CHD9 DNA helicase, Gallus gallus [A0A8V0ZM70]

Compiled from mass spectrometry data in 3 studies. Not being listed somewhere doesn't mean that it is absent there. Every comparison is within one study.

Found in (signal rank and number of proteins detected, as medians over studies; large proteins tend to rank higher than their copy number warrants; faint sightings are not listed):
• bursa of Fabricius (Gallus gallus with Reticuloendotheliosis virus) — rank 1500 of 5600 (1 study)
• DT40 cells — rank 3000 of 5100 (2 studies, 2400 to 3500)

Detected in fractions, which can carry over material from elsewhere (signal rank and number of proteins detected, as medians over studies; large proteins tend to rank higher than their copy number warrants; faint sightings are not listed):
• DT40 cells, chromatin — rank 290 of 4200 (1 study)